Steroid hormones in the placenta of Sprague-Dawley rats on a control diet

Placentas from Sprague-Dawley rats fed a control diet during pregnancy were analysed for a panel of steroid hormones by targeted UPLC-MS/MS. The placenta shields the fetus from maternal glucocorticoids by converting them to inactive forms, a barrier the study suspects is weakened by poor zinc status or phthalate exposure.

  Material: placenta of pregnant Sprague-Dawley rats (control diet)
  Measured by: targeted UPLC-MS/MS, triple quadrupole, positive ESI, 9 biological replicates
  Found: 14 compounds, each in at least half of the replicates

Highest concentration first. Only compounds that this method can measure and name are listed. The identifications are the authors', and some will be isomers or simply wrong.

{"compound": "Corticosterone or 11-Deoxycorticosterone", "detected_in": "9/9"}
{"compound": "Cortexolone", "detected_in": "9/9"}
{"compound": "Pregnenolone", "detected_in": "9/9"}
{"compound": "Progesterone", "detected_in": "9/9"}
{"compound": "11-Deoxycorticosterone", "detected_in": "9/9"}
{"compound": "Dehydroepiandrosterone", "detected_in": "9/9"}
{"compound": "17-Hydroxypregnenolone", "detected_in": "9/9"}
{"compound": "Estradiol", "detected_in": "9/9"}
{"compound": "Testosterone", "detected_in": "9/9"}
{"compound": "Estrone", "detected_in": "9/9"}
{"compound": "Aldosterone", "detected_in": "8/9"}
{"compound": "Cortisol", "detected_in": "6/9"}
{"compound": "Cortisone", "detected_in": "5/9"}
{"compound": "17-Hydroxyprogesterone", "detected_in": "7/9"}

Corticosterone, reported jointly with 11-deoxycorticosterone, is the leading steroid, followed by cortexolone (11-deoxycortisol). Pregnenolone and progesterone are also well represented. Placental tissue holds maternal blood, so part of the content may be circulating hormone.